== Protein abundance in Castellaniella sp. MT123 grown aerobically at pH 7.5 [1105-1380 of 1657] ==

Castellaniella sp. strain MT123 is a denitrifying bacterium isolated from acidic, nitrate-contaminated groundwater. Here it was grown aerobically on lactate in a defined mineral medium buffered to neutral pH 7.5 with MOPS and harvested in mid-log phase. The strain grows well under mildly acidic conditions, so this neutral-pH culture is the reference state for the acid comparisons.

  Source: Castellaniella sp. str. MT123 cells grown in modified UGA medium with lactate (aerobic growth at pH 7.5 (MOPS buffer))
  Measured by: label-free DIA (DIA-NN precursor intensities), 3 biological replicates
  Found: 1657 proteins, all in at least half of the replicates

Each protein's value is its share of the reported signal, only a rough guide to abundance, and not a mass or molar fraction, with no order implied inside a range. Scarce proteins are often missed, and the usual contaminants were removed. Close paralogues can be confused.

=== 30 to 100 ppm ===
GFF1005 (Alkanal monooxygenase alpha chain); GFF1049 (Solute-binding protein); GFF1052 (Short-chain-enoyl-CoA hydratase); GFF107 (putative sugar kinase YdjH); GFF1071 (Nitrate reductase molybdenum cofactor assembly chaperone NarJ); GFF1073 (Asparagine synthetase [glutamine-hydrolyzing] 1); GFF1078 (putative glycosyltransferase); GFF108 (Disulfide-bond oxidoreductase YghU); GFF1088 (Molybdopterin synthase catalytic subunit); GFF1102 (PhoH-like protein); GFF1107 (Queuine tRNA-ribosyltransferase); GFF1112 (hypothetical protein); GFF1113 (hypothetical protein); GFF113 (Peptidoglycan deacetylase); GFF1131 (Taurine import ATP-binding protein TauB); GFF1147 (hypothetical protein); GFF1240 (Phytochrome-like protein cph2); GFF1267 (50S ribosomal protein L16 3-hydroxylase); GFF1269 (CRISPR-associated endonuclease Cas1); GFF1292 (DNA-3-methyladenine glycosylase); GFF1301 (Putative mycofactocin system creatinine amidohydrolase family protein MftE); GFF1342 (p-hydroxyphenylacetate 3-hydroxylase, reductase component); GFF1355 (hypothetical protein); GFF1359 (Acylamidase); GFF1377 (33 kDa chaperonin); GFF139 (hypothetical protein).
GFF1397 (FKBP-type 16 kDa peptidyl-prolyl cis-trans isomerase); GFF1398 (4-hydroxy-3-methylbut-2-enyl diphosphate reductase); GFF1399 (2-hydroxy-3-oxopropionate reductase); GFF1406 (Cyclic di-GMP phosphodiesterase Gmr); GFF1408 (Lipoyl synthase); GFF1410 (Putative quercetin 2,3-dioxygenase); GFF1440 (putative HTH-type transcriptional regulator YurK); GFF1444 (hypothetical protein); GFF1447 (hypothetical protein); GFF1448 (HTH-type transcriptional repressor RspR); GFF1449 (hypothetical protein); GFF145 (Glycine betaine/carnitine transport binding protein GbuC); GFF1454 (Inner membrane protein YccS); GFF1474 (Protein-export membrane protein SecG); GFF1506 (hypothetical protein); GFF1518 (Acetophenone carboxylase gamma subunit); GFF1523 (FAD:protein FMN transferase); GFF1524 (hypothetical protein); GFF1546 (Mannosyl-D-glycerate transport/metabolism system repressor MngR); GFF1551 (hypothetical protein); GFF1557 (Cell division protein ZapE); GFF157 (HTH-type transcriptional regulator CdhR); GFF1571 (Acyl-CoA dehydrogenase); GFF1595 (hypothetical protein); GFF1614 (Silver exporting P-type ATPase); GFF1628 (Sulfate/thiosulfate import ATP-binding protein CysA).
GFF1632 (Thymidylate kinase); GFF1634 (tRNA-modifying protein YgfZ); GFF1640 (SsrA-binding protein); GFF1641 (Methylated-DNA--protein-cysteine methyltransferase); GFF1676 (hypothetical protein); GFF1679 (Putative NAD(P)H nitroreductase YdjA); GFF1689 (hypothetical protein); GFF1696 (Beta-barrel assembly-enhancing protease); GFF1717 (Fumarylpyruvate hydrolase); GFF1730 (Transcriptional regulatory protein tctD); GFF1747 (Flagellin); GFF1752 (Putative acetyltransferase); GFF1756 (Glucose-1-phosphate cytidylyltransferase); GFF1764 (Phthiocerol/phenolphthiocerol synthesis polyketide synthase type I PpsC); GFF1774 (ATM1-type heavy metal exporter); GFF178 (putative protease YhbU); GFF1782 (50S ribosomal protein L35); GFF1788 (Cyclic di-GMP phosphodiesterase Gmr); GFF1791 (PTS system sorbose-specific EIIA component); GFF182 (Tetrathionate sensor histidine kinase TtrS); GFF1825 (Lipoamide acyltransferase component of branched-chain alpha-keto acid dehydrogenase complex); GFF1826 (2-oxoisovalerate dehydrogenase subunit beta); GFF1827 (2-oxoisovalerate dehydrogenase subunit alpha); GFF1831 (Lipoprotein-releasing system transmembrane protein LolE); GFF1843 (C4-dicarboxylate TRAP transporter small permease protein DctQ); GFF1851 (Cysteine desulfurase IscS).
GFF1866 (Succinyl-diaminopimelate desuccinylase); GFF1877 (Phosphoribosylglycinamide formyltransferase); GFF1886 (Lipopolysaccharide export system ATP-binding protein LptB); GFF1890 (hypothetical protein); GFF1899 (Biopolymer transport protein ExbB); GFF1922 (hypothetical protein); GFF195 (Low affinity potassium transport system protein kup); GFF196 (Sensor protein QseC); GFF1961 (hypothetical protein); GFF1968 (hypothetical protein); GFF1978 (Hydrogen peroxide-inducible genes activator); GFF1989 (dITP/XTP pyrophosphatase); GFF201 (hypothetical protein); GFF2011 (Leu/Ile/Val-binding protein); GFF2015 (hypothetical protein); GFF2056 (hypothetical protein); GFF2065 (hypothetical protein); GFF2066 (hypothetical protein); GFF2072 (Guanylate kinase); GFF2079 (23S rRNA pseudouridine(2604) synthase); GFF2090 (Adenine permease AdeP); GFF2131 (hypothetical protein); GFF2132 (4-oxalomesaconate tautomerase); GFF2135 (General stress protein 69); GFF2137 (Phthalate dioxygenase reductase); GFF2160.
GFF2174 (2-oxoglutaramate amidase); GFF2176 (hypothetical protein); GFF2185 (Ribosomal RNA large subunit methyltransferase H); GFF2259 (Signal recognition particle receptor FtsY); GFF2260 (Ribosomal RNA small subunit methyltransferase D); GFF2269 (D-amino acid dehydrogenase 1); GFF2270 (4-hydroxyproline 2-epimerase); GFF2274 (2-hydroxymuconate tautomerase); GFF2286 (Phosphoglycolate phosphatase, chromosomal); GFF2291 (Anthranilate synthase component 2); GFF23 (Flagellar protein FliT); GFF232 (Lipopolysaccharide export system ATP-binding protein LptB); GFF2327 (Hydroxyacylglutathione hydrolase); GFF233 (High-affinity branched-chain amino acid transport ATP-binding protein LivF); GFF2330 (hypothetical protein); GFF2340 (Transcriptional repressor NrdR); GFF2347 (hypothetical protein); GFF2353 (hypothetical protein); GFF2360 (hypothetical protein); GFF2363 (hypothetical protein); GFF2367 (Thiol-disulfide oxidoreductase ResA); GFF2372 (Lipopolysaccharide export system permease protein LptG); GFF2373 (Bis(5'-nucleosyl)-tetraphosphatase, symmetrical); GFF2375 (Putative pre-16S rRNA nuclease); GFF2376 (hypothetical protein); GFF2378 (Hydroxymethylpyrimidine/phosphomethylpyrimidine kinase).
GFF2379 (Thiamine-phosphate synthase); GFF2383 (Carbon starvation protein A); GFF2397 (Cell division ATP-binding protein FtsE); GFF24 (hypothetical protein); GFF2410 (Exodeoxyribonuclease); GFF2414 (hypothetical protein); GFF2415 (Homoserine O-acetyltransferase); GFF2433 (hypothetical protein); GFF2434 (hypothetical protein); GFF2444 (UDP-N-acetyl-alpha-D-glucosamine C6 dehydratase); GFF2467 (hypothetical protein); GFF2475 (hypothetical protein); GFF2478 (hypothetical protein); GFF2480 (Na(+)/H(+) antiporter ApNhaP); GFF2490 (Cytochrome c oxidase subunit 1); GFF2492 (Isopentenyl-diphosphate Delta-isomerase); GFF2497 (Lipopolysaccharide heptosyltransferase 1); GFF2505 (hypothetical protein); GFF2507 (Enoyl-CoA-hydratase); GFF2512 (HTH-type transcriptional regulator HexR); GFF2514 (hypothetical protein); GFF2519 (ATP-dependent protease subunit HslV); GFF2529 (Lipid A biosynthesis lauroyltransferase); GFF2532 (hypothetical protein); GFF2565 (Homogentisate 1,2-dioxygenase); GFF2570 (2,3-diketo-L-gulonate-binding periplasmic protein YiaO).
GFF2604 (hypothetical protein); GFF2626 (Type I restriction enzyme EcoKI M protein); GFF2662 (Hydroxypyruvate isomerase); GFF2668 (HTH-type transcriptional regulator SyrM 1); GFF2670 (Nodulation protein D 2); GFF2674 (Guanine deaminase); GFF2675 (AMP nucleosidase); GFF2683 (4-formylbenzenesulfonate dehydrogenase TsaC1/TsaC2); GFF2701 (hypothetical protein); GFF2710 (Cystathionine beta-lyase); GFF2734 (Peptide chain release factor 3); GFF2739 (putative membrane protein); GFF2741 (C4-dicarboxylate TRAP transporter large permease protein DctM); GFF2746 (hypothetical protein); GFF2756 (Stringent starvation protein B); GFF2762 (GTP cyclohydrolase 1 type 2); GFF2763 (Periplasmic pH-dependent serine endoprotease DegQ); GFF2765 (putative GTP-binding protein EngB); GFF2768 (Cytochrome c biogenesis protein CcsA); GFF2775 (Deoxyguanosinetriphosphate triphosphohydrolase-like protein); GFF2817 (hypothetical protein); GFF2827 (tRNA uridine 5-carboxymethylaminomethyl modification enzyme MnmG); GFF2828 (Ribosomal RNA small subunit methyltransferase G); GFF2832 (Protein translocase subunit SecE); GFF284 (Leucine-, isoleucine-, valine-, threonine-, and alanine-binding protein); GFF2851 (Lipopolysaccharide export system ATP-binding protein LptB).
GFF2853 (HTH-type transcriptional repressor NicS); GFF287 (Beta-hexosaminidase); GFF2889 (HTH-type transcriptional repressor); GFF29 (Flagellar assembly protein FliH); GFF290 (Protease HtpX); GFF2912 (Sec-independent protein translocase protein TatB); GFF2930 (putative phospholipid ABC transporter permease protein MlaE); GFF2950 (Amino-acid carrier protein AlsT); GFF2956 (4-chlorobenzoyl coenzyme A dehalogenase-1); GFF2962 (hypothetical protein); GFF2974 (Segregation and condensation protein B); GFF2985 (Acetyltransferase); GFF2986 (Histidine transport ATP-binding protein HisP); GFF2996 (Biphenyl 2,3-dioxygenase subunit alpha); GFF300 (Membrane-bound lytic murein transglycosylase B); GFF3005 (Replicative DNA helicase); GFF3021 (DNA repair protein RadA); GFF3025 (Spermidine/putrescine import ATP-binding protein PotA); GFF3029 (Ribose-5-phosphate isomerase A); GFF3033 (dTDP-glucose 4,6-dehydratase 2); GFF3047 (Ribonuclease G); GFF3049 (Glucose-1-phosphate thymidylyltransferase 2); GFF3090 (Glutathione S-transferase GST-6.0); GFF3110 (hypothetical protein); GFF328 (Inner membrane protein YbhI); GFF333 (Replication-associated recombination protein A).
GFF335 (DNA translocase FtsK); GFF337 (putative DNA endonuclease SmrA); GFF340 (hypothetical protein); GFF344 (Cytochrome c-554(548)); GFF358 (2-oxoisovalerate dehydrogenase subunit beta); GFF37 (Flagellar biosynthetic protein FliP); GFF371 (Catabolite control protein A); GFF383 (DNA repair protein RecN); GFF388 (Bifunctional protein PaaZ); GFF406 (hypothetical protein); GFF437 (L-cystine-binding protein TcyA); GFF439 (L-asparaginase 2); GFF440 (NADH pyrophosphatase); GFF442 (2-ketogluconate reductase); GFF445 (HTH-type transcriptional regulator GbpR); GFF45 (Flagellar P-ring protein); GFF460 (hypothetical protein); GFF470 (hypothetical protein); GFF473 (hypothetical protein); GFF475 (Beta-barrel assembly-enhancing protease); GFF500 (D-hydantoinase); GFF516 (hypothetical protein); GFF518 (hypothetical protein); GFF534 (Ubiquinone biosynthesis O-methyltransferase); GFF544 (Lipopolysaccharide export system permease protein LptF); GFF55 (hypothetical protein).
GFF567 (Ribosomal RNA small subunit methyltransferase I); GFF577 (hypothetical protein); GFF579 (Endonuclease III); GFF593 (DNA-binding transcriptional regulator BolA); GFF597 (hypothetical protein); GFF600 (Chromosome partition protein Smc); GFF603 (tRNA threonylcarbamoyladenosine biosynthesis protein TsaB); GFF605 (Osmolarity sensor protein EnvZ); GFF626 (NADH-quinone oxidoreductase subunit M); GFF642 (tRNA threonylcarbamoyladenosine biosynthesis protein TsaE); GFF655 (Glycine cleavage system H protein); GFF657 (Hydroxymethylglutaryl-CoA lyase YngG); GFF660 (Lipopolysaccharide export system ATP-binding protein LptB); GFF68 (Flagellar transcriptional regulator FlhC); GFF704 (Acetolactate synthase isozyme 2 large subunit); GFF728 (Type I restriction enzyme EcoKI M protein); GFF736 (4-diphosphocytidyl-2-C-methyl-D-erythritol kinase); GFF737 (Outer-membrane lipoprotein LolB); GFF754 (N,N'-diacetylbacillosaminyl-diphospho-undecapreno l alpha-1,3-N-acetylgalactosaminyltransferase); GFF765 (hypothetical protein); GFF781 (1-acyl-sn-glycerol-3-phosphate acyltransferase); GFF783 (Lactoylglutathione lyase); GFF799 (3',5'-cyclic adenosine monophosphate phosphodiesterase CpdA); GFF82 (hypothetical protein); GFF820 (putative peptidoglycan D,D-transpeptidase PenA); GFF830 (Dihydroorotase).
GFF848 (putative signaling protein); GFF850 (Glutamyl-tRNA reductase); GFF858 (putative signaling protein); GFF859 (2-amino-3-ketobutyrate coenzyme A ligase); GFF884 (hypothetical protein); GFF887 (Malonyl-[acyl-carrier protein] O-methyltransferase); GFF890 (Glycerol-3-phosphate dehydrogenase); GFF904 (Ribosomal RNA small subunit methyltransferase I); GFF905 (Endolytic peptidoglycan transglycosylase RlpA); GFF933 (Phosphate regulon sensor protein PhoR); GFF935 (Ubiquinone/menaquinone biosynthesis C-methyltransferase UbiE); GFF938 (putative protein kinase UbiB); GFF94 (hypothetical protein); GFF941 (Hydroxymethylpyrimidine/phosphomethylpyrimidine kinase); GFF963 (Multidrug resistance protein MdtA); GFF997 (Glucarate dehydratase).